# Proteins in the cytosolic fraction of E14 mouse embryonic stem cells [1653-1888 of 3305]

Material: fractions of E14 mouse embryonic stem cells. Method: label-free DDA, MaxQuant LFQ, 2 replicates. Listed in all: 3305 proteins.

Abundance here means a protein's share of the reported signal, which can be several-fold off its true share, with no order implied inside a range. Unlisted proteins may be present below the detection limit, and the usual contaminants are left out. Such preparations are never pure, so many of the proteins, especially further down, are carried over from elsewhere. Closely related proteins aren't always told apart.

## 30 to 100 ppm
Protein AATF (Aatf): usual location: nucleus and nucleolus; Abl interactor 1 (Abi1): usual location: cytoplasm and nucleus; Long-chain specific acyl-CoA dehydrogenase, mitochondrial (Acadl): usual location: mitochondrion; Short-chain specific acyl-CoA dehydrogenase, mitochondrial (Acads): usual location: mitochondrion; Short/branched chain specific acyl-CoA dehydrogenase, mitochondrial (Acadsb): usual location: mitochondrion; Very long-chain specific acyl-CoA dehydrogenase, mitochondrial (Acadvl): usual location: mitochondrion; Acetyl-CoA acetyltransferase, mitochondrial (Acat1): usual location: mitochondrion; Long-chain-fatty-acid--CoA ligase 4 (Acsl4): usual location: mitochondrion and peroxisome; Aminoacylase-1 (Acy1): usual location: cytoplasm; Alkyldihydroxyacetonephosphate synthase, peroxisomal (Agps): usual location: peroxisome; S-adenosylhomocysteine hydrolase-like protein 1 (Ahcyl1): usual location: endoplasmic reticulum and cytoplasm; Adenylate kinase isoenzyme 1 (Ak1): usual location: cytoplasm; A-kinase anchor protein 1, mitochondrial (Akap1): usual location: mitochondrion and endoplasmic reticulum; Alkaline phosphatase, tissue-nonspecific isozyme (Alpl): usual location: cell membrane and extracellular vesicle membrane; Anaphase-promoting complex subunit 4 (Anapc4): usual location: nucleus; AP-2 complex subunit sigma (Ap2s1): usual location: cell membrane and membrane; ADP-ribosylation factor-like protein 1 (Arl1): usual location: Golgi and membrane; ADP-ribosylation factor-like protein 3 (Arl3): usual location: Golgi and cytoplasm; PRA1 family protein 3 (Arl6ip5): usual location: endoplasmic reticulum and cell membrane; Armadillo repeat-containing protein 10 (Armc10): usual location: endoplasmic reticulum and mitochondrion; Actin-related protein 2/3 complex subunit 1A (Arpc1a): usual location: cytoplasm and cytoskeleton; Histone chaperone ASF1A (Asf1a): usual location: nucleus and chromosome; ATPase inhibitor, mitochondrial (Atp5if1): usual location: mitochondrion; ATP synthase F(0) complex subunit k, mitochondrial (Atp5mk): usual location: mitochondrion; V-type proton ATPase subunit C 1 (Atp6v1c1): usual location: cytoplasmic vesicle and secretory vesicle; V-type proton ATPase subunit D (Atp6v1d): usual location: membrane and cytoplasmic vesicle; 2-oxoisovalerate dehydrogenase subunit beta, mitochondrial (Bckdhb): usual location: mitochondrion; Bcl-2-associated transcription factor 1 (Bclaf1): usual location: cytoplasm and nucleus; 18S rRNA (guanine-N(7))-methyltransferase (Bud23): usual location: nucleus and nucleoplasm; Calcium-binding protein 39 (Cab39): usual location: cytoplasm.
Cullin-associated NEDD8-dissociated protein 2 (Cand2): usual location: nucleus; Macrophage-capping protein (Capg): usual location: nucleus and cytoplasm; Calcium-regulated heat stable protein 1 (Carhsp1): usual location: cytoplasm and p-body; Cyclin-H (Ccnh): usual location: nucleus; Cingulin (Cgn): usual location: cell junction and tight junction; Chromatin assembly factor 1 subunit B (Chaf1b): usual location: nucleus and cytoplasm; Cholesin (Chlsn): usual location: secreted; Probable cytosolic iron-sulfur protein assembly protein CIAO1 (Ciao1): usual location: cytoplasm; Putative lipid scramblase CLPTM1 (Clptm1): usual location: membrane; Protein CMSS1 (Cmss1); CCR4-NOT transcription complex subunit 11 (Cnot11): usual location: cytoplasm and nucleus; CCR4-NOT transcription complex subunit 2 (Cnot2): usual location: cytoplasm and nucleus; CCR4-NOT transcription complex subunit 3 (Cnot3): usual location: nucleus and cytoplasm; Cytochrome c oxidase subunit 5B, mitochondrial (Cox5b): usual location: mitochondrion; Crooked neck-like protein 1 (Crnkl1): usual location: nucleus; Cleavage stimulation factor subunit 3 (Cstf3): usual location: nucleus; RNA polymerase II subunit A C-terminal domain phosphatase (Ctdp1): usual location: nucleus and cytoplasm; Cathepsin Z (Ctsz): usual location: lysosome; Spliceosome-associated protein CWC15 homolog (Cwc15): usual location: nucleus; Dolichyl-diphosphooligosaccharide--protein glycosyltransferase subunit DAD1 (Dad1): usual location: endoplasmic reticulum; Aspartate--tRNA ligase, mitochondrial (Dars2): usual location: mitochondrion; ATP-dependent RNA helicase DHX30 (Dhx30): usual location: cytoplasm and mitochondrion; Disks large homolog 1 (Dlg1): usual location: cell membrane and basolateral cell membrane; Dynein axonemal assembly factor 5 (Dnaaf5): usual location: cytoplasm and cytoplasmic granule; Protein Dr1 (Dr1): usual location: nucleus; Dystonin (Dst): usual location: cytoplasm and cytoskeleton; Selenocysteine-specific elongation factor (Eefsec): usual location: cytoplasm and nucleus; Ectonucleotide pyrophosphatase/phosphodiesterase family member 3 (Enpp3): usual location: cell membrane and apical cell membrane; Epithelial cell adhesion molecule (Epcam): usual location: lateral cell membrane and cell junction; 3'-5' exoribonuclease 1 (Eri1): usual location: cytoplasm and nucleus.
Exosome complex component RRP41 (Exosc4): usual location: cytoplasm and nucleus; FAS-associated factor 2 (Faf2): usual location: cytoplasm and lipid droplet; Fatty acyl-CoA reductase 1 (Far1): usual location: peroxisome; Peptidyl-prolyl cis-trans isomerase FKBP2 (Fkbp2): usual location: endoplasmic reticulum; Protein flightless-1 homolog (Flii): usual location: nucleus and cytoplasm; H/ACA ribonucleoprotein complex subunit 1 (Gar1): usual location: nucleus and nucleolus; 2-amino-3-ketobutyrate coenzyme A ligase, mitochondrial (Gcat): usual location: mitochondrion and nucleus; Golgi to ER traffic protein 4 homolog (Get4): usual location: cytoplasm and cytosol; Ribosome-releasing factor 2, mitochondrial (Gfm2): usual location: mitochondrion; ARF GTPase-activating protein GIT1 (Git1): usual location: cytoplasm and presynapse; Glutamine synthetase (Glul): usual location: cytoplasm and cytosol; Nucleolar GTP-binding protein 2 (Gnl2): usual location: nucleus and nucleolus; Guanine nucleotide-binding protein-like 3-like protein (Gnl3l): usual location: nucleus and nucleolus; Histone H1.1 (H1-1): usual location: nucleus and chromosome; DNA helicase B (Helb): usual location: nucleus and cytoplasm; Hepatocyte growth factor-regulated tyrosine kinase substrate (Hgs): usual location: cytoplasm and early endosome membrane; Hexokinase-1 (Hk1): usual location: mitochondrion and cytoplasm; High mobility group nucleosome-binding domain-containing protein 5 (Hmgn5): usual location: nucleus; Heme oxygenase 2 (Hmox2): usual location: microsome membrane and endoplasmic reticulum; Histone PARylation factor 1 (Hpf1): usual location: chromosome and nucleus; Hsp70-binding protein 1 (Hspbp1); Basement membrane-specific heparan sulfate proteoglycan core protein (Hspg2): usual location: secreted and extracellular space; Intercellular adhesion molecule 1 (Icam1): usual location: membrane; Insulin-like growth factor-binding protein 2 (Igfbp2): usual location: secreted; Integrator complex subunit 9 (Ints9): usual location: nucleus and cytoplasm; Probable E3 ubiquitin-protein ligase IRF2BPL (Irf2bpl): usual location: nucleus; Integrin alpha-3 (Itga3): usual location: cell membrane and cell projection; Intersectin-2 (Itsn2): usual location: cytoplasm; Lysine-specific demethylase 3A (Kdm3a): usual location: cytoplasm and nucleus; Kinesin-like protein KIF2C (Kif2c): usual location: cytoplasm and cytoskeleton.
Kinesin-like protein KIFC1 (Kifc1): usual location: nucleus and cytoplasm; Kelch domain-containing protein 4 (Klhdc4); KRR1 small subunit processome component homolog (Krr1): usual location: nucleus and nucleolus; Galectin-3 (Lgals3): usual location: cytoplasm and nucleus; DNA ligase 3 (Lig3): usual location: nucleus; Lethal(2) giant larvae protein homolog 1 (Llgl1): usual location: early endosome membrane and Golgi; Protein LTV1 homolog (Ltv1); Dual specificity mitogen-activated protein kinase kinase 3 (Map2k3); Dual specificity mitogen-activated protein kinase kinase 4 (Map2k4): usual location: cytoplasm and nucleus; MOB kinase activator 1A (Mob1a/Mob1b); MOB-like protein phocein (Mob4): usual location: cytoplasm and perinuclear region; MORC family CW-type zinc finger protein 3 (Morc3): usual location: nucleus and nucleoplasm; Methylthioribose-1-phosphate isomerase (Mri1): usual location: cytoplasm and nucleus; Small ribosomal subunit protein mS22 (Mrps22): usual location: mitochondrion; Small ribosomal subunit protein mS27 (Mrps27): usual location: cytoplasm and mitochondrion; Small ribosomal subunit protein uS9m (Mrps9): usual location: mitochondrion; Metastasis-associated protein MTA1 (Mta1): usual location: nucleus and cytoplasm; Metastasis-associated protein MTA3 (Mta3): usual location: nucleus and cytoplasm; Mitochondrial carrier homolog 2 (Mtch2): usual location: mitochondrion; Nucleus accumbens-associated protein 1 (Nacc1): usual location: nucleus and cytoplasm; NAD(P)H-hydrate epimerase (Naxe): usual location: mitochondrion and secreted; Nuclear cap-binding protein subunit 2 (Ncbp2): usual location: nucleus and cytoplasm; Nuclear cap-binding protein subunit 3 (Ncbp3): usual location: nucleus and cytoplasm; NADH dehydrogenase [ubiquinone] flavoprotein 1, mitochondrial (Ndufv1): usual location: mitochondrion; E3 ubiquitin-protein ligase NEDD4-like (Nedd4l): usual location: cytoplasm and Golgi; Negative elongation factor A (Nelfa): usual location: nucleus; Negative elongation factor B (Nelfb): usual location: nucleus; Negative elongation factor D (Nelfcd): usual location: nucleus; Ribosome quality control complex subunit NEMF (Nemf): usual location: cytoplasm and cytosol; Nuclear transcription factor Y subunit gamma (Nfyc): usual location: nucleus.
Nidogen-2 (Nid2): usual location: secreted and extracellular space; Protein NipSnap homolog 2 (Nipsnap2): usual location: mitochondrion and cytoplasm; NmrA-like family domain-containing protein 1 (Nmral1): usual location: cytoplasm and perinuclear region; RNA-binding protein NOB1 (Nob1): usual location: nucleus; Nucleolar complex protein 4 homolog (Noc4l): usual location: nucleus and nucleolus; Nucleolar protein 6 (Nol6): usual location: nucleus and nucleolus; BOS complex subunit NOMO1 (Nomo1): usual location: endoplasmic reticulum; Cytosolic Fe-S cluster assembly factor NUBP2 (Nubp2): usual location: nucleus and cytoplasm; Dynamin-like GTPase OPA1, mitochondrial (Opa1): usual location: mitochondrion; tRNA N6-adenosine threonylcarbamoyltransferase (Osgep): usual location: cytoplasm and nucleus; Poly(A)-specific ribonuclease PARN (Parn): usual location: nucleus and cytoplasm; PRKC apoptosis WT1 regulator protein (Pawr): usual location: cytoplasm and nucleus; Pyruvate carboxylase, mitochondrial (Pc): usual location: mitochondrion; PDZ and LIM domain protein 5 (Pdlim5): usual location: postsynaptic density and presynapse; Protein pelota homolog (Pelo): usual location: cytoplasm; Peroxisomal biogenesis factor 19 (Pex19): usual location: cytoplasm and peroxisome; Glycerol-3-phosphate phosphatase (Pgp); 1-phosphatidylinositol 4,5-bisphosphate phosphodiesterase delta-1 (Plcd1); 1-phosphatidylinositol 4,5-bisphosphate phosphodiesterase gamma-1 (Plcg1): usual location: cell projection and lamellipodium; Phosphomannomutase 1 (Pmm1): usual location: cytoplasm; Mitochondrial-processing peptidase subunit beta (Pmpcb): usual location: mitochondrion; DNA polymerase alpha catalytic subunit (Pola1): usual location: nucleus and cytoplasm; Polymerase delta-interacting protein 3 (Poldip3): usual location: nucleus and cytoplasm; DNA-directed RNA polymerases I and III subunit RPAC2 (Polr1d): usual location: nucleus and nucleolus; DNA-directed RNA polymerase II subunit RPB7 (Polr2g): usual location: nucleus; Peptidyl-prolyl cis-trans isomerase E (Ppie): usual location: nucleus; Polyglutamine-binding protein 1 (Pqbp1): usual location: nucleus and cytoplasmic granule; DNA primase large subunit (Prim2); Protein kinase C iota type (Prkci): usual location: cytoplasm and membrane; Protein arginine N-methyltransferase 3 (Prmt3): usual location: cytoplasm and cytosol.
Proteasome assembly chaperone 2 (Psmg2): usual location: nucleus; Polypyrimidine tract-binding protein 2 (Ptbp2): usual location: nucleus; Polypyrimidine tract-binding protein 3 (Ptbp3); Parathymosin (Ptms); Pumilio homolog 3 (Pum3): usual location: nucleus and nucleolus; Transcriptional regulator protein Pur-beta (Purb): usual location: nucleus; Apoptosis-associated speck-like protein containing a CARD (Pycard): usual location: cytoplasm and inflammasome; Ras-related protein Rab-10 (Rab10): usual location: cytoplasmic vesicle membrane and Golgi; Ras-related protein Rab-5A (Rab5a): usual location: cell membrane and early endosome membrane; RNA-binding protein 12 (Rbm12): usual location: nucleus; RNA-binding protein 34 (Rbm34): usual location: nucleus and nucleolus; 2-iminobutanoate/2-iminopropanoate deaminase (Rida): usual location: cytoplasm and nucleus; E3 ubiquitin-protein ligase RING2 (Rnf2): usual location: nucleus and cytoplasm; Aminopeptidase B (Rnpep): usual location: secreted; RNA-binding protein with serine-rich domain 1 (Rnps1): usual location: nucleus and cytoplasm; Ribulose-phosphate 3-epimerase (Rpe); Small COPII coat GTPase SAR1B (Sar1b): usual location: endoplasmic reticulum and Golgi; Secretory carrier-associated membrane protein 3 (Scamp3): usual location: membrane; Protein transport protein Sec16A (Sec16a): usual location: endoplasmic reticulum and Golgi; Serpin B6 (Serpinb6): usual location: cytoplasm; Splicing factor 3B subunit 5 (Sf3b5): usual location: nucleus; SKA complex subunit 3 (Ska3): usual location: cytoplasm and cytoskeleton; Monocarboxylate transporter 4 (Slc16a3): usual location: cell membrane and basolateral cell membrane; Electrogenic aspartate/glutamate antiporter SLC25A13, mitochondrial (Slc25a13): usual location: mitochondrion; Mothers against decapentaplegic homolog 2 (Smad2): usual location: cytoplasm and nucleus; SWI/SNF-related matrix-associated actin-dependent regulator of chromatin subfamily A member 5 (Smarca5): usual location: nucleus and chromosome; SWI/SNF-related matrix-associated actin-dependent regulator of chromatin subfamily D member 1 (Smarcd1): usual location: nucleus; Sorbitol dehydrogenase (Sord): usual location: mitochondrion and cell projection; Transcription factor SOX-2 (Sox2): usual location: nucleus and cytoplasm; Signal recognition particle receptor subunit alpha (Srpra): usual location: endoplasmic reticulum.
Serine/arginine-rich splicing factor 10 (Srsf10): usual location: nucleus; Serine/arginine-rich splicing factor 9 (Srsf9): usual location: nucleus; Transforming acidic coiled-coil-containing protein 3 (Tacc3): usual location: cytoplasm and cytoskeleton; Transducin beta-like protein 3 (Tbl3): usual location: nucleus and nucleolus; Transcription elongation factor A protein 3 (Tcea3): usual location: nucleus; Very-long-chain enoyl-CoA reductase (Tecr): usual location: endoplasmic reticulum; THO complex subunit 3 (Thoc3): usual location: nucleus; Thyroid hormone receptor-associated protein 3 (Thrap3): usual location: nucleus and nucleoplasm; tRNA (guanine(6)-N(2))-methyltransferase THUMP3 (Thumpd3): usual location: cytoplasm; Protein timeless homolog (Timeless): usual location: nucleus and chromosome; Translation machinery-associated protein 16 (Tma16): usual location: nucleus; Thymosin beta-4 (Tmsb4x): usual location: cytoplasm and cytoskeleton; Targeting protein for Xklp2 (Tpx2): usual location: nucleus and cytoplasm; Tubulin gamma-1 chain (Tubg1/Tubg2): usual location: cytoplasm and cytoskeleton; Ubiquitin-like modifier-activating enzyme 5 (Uba5): usual location: cytoplasm and nucleus; Ubiquitin-conjugating enzyme E2 G1 (Ube2g1); Ubiquitin-conjugating enzyme E2 S (Ube2s); Ubiquitin-like protein 4A (Ubl4a): usual location: cytoplasm and cytosol; Ubiquitin-like protein 7 (Ubl7); E3 ubiquitin-protein ligase UBR5 (Ubr5): usual location: nucleus and cytoplasm; Nucleolar transcription factor 1 (Ubtf): usual location: nucleus and nucleolus; Protein unc-45 homolog A (Unc45a): usual location: cytoplasm and perinuclear region; Nucleolar pre-ribosomal-associated protein 1 (Urb1): usual location: nucleus and nucleolus; Ubiquitin carboxyl-terminal hydrolase 4 (Usp4): usual location: cytoplasm and nucleus; Protein VAC14 homolog (Vac14): usual location: endosome membrane and microsome membrane; Protein virilizer homolog (Virma): usual location: nucleus and nucleoplasm; Vacuolar protein-sorting-associated protein 25 (Vps25): usual location: cytoplasm and endosome membrane; Vacuolar protein sorting-associated protein VTA1 homolog (Vta1): usual location: cytoplasm and endosome membrane; WW domain-binding protein 11 (Wbp11): usual location: nucleus and cytoplasm; WW domain-binding protein 2 (Wbp2): usual location: cytoplasm and nucleus.
tRNA (guanine-N(7)-)-methyltransferase non-catalytic subunit WDR4 (Wdr4): usual location: nucleus and chromosome; WD and tetratricopeptide repeats protein 1 (Wdtc1); Zinc finger MYM-type protein 2 (Zmym2): usual location: nucleus; Zinc finger protein 638 (Znf638): usual location: nucleus.

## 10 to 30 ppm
Cytosolic arginine sensor for mTORC1 subunit 1 (Castor1): usual location: cytoplasm and cytosol; G2/mitotic-specific cyclin-B1 (Ccnb1): usual location: cytoplasm and nucleus; Coilin (Coil): usual location: nucleus and cajal body; Dihydropyrimidinase-related protein 3 (Dpysl3): usual location: cytoplasm and cell projection; D-aminoacyl-tRNA deacylase 1 (Dtd1): usual location: nucleus and cytoplasm; Protein FAM162A (Fam162a): usual location: mitochondrion; c-Myc-binding protein (Mycbp): usual location: cytoplasm and nucleus; Unconventional myosin-Ic (Myo1c): usual location: cytoplasm and nucleus; Nucleolar protein 9 (Nop9); Cytosolic Fe-S cluster assembly factor NUBP1 (Nubp1): usual location: cytoplasm and nucleus; Opioid growth factor receptor (Ogfr): usual location: cytoplasm and nucleus; Prolyl 4-hydroxylase subunit alpha-1 (P4ha1): usual location: endoplasmic reticulum; Peptidyl-prolyl cis-trans isomerase NIMA-interacting 4 (Pin4): usual location: nucleus and nucleolus; 1-phosphatidylinositol 4,5-bisphosphate phosphodiesterase gamma-2 (Plcg2): usual location: membrane raft; REST corepressor 2 (Rcor2): usual location: nucleus; Translocon-associated protein subunit alpha (Ssr1): usual location: endoplasmic reticulum; Transcription initiation factor TFIID subunit 7 (Taf7): usual location: nucleus; Target of Myb1 membrane trafficking protein (Tom1): usual location: cytoplasm and endosome membrane; tRNA methyltransferase 10 homolog C (Trmt10c): usual location: mitochondrion.
Small subunit processome component 20 homolog (Utp20): usual location: nucleus and nucleolus; WD repeat-containing protein 3 (Wdr3): usual location: nucleus and nucleolus; Zinc finger protein 57 (Zfp57): usual location: nucleus.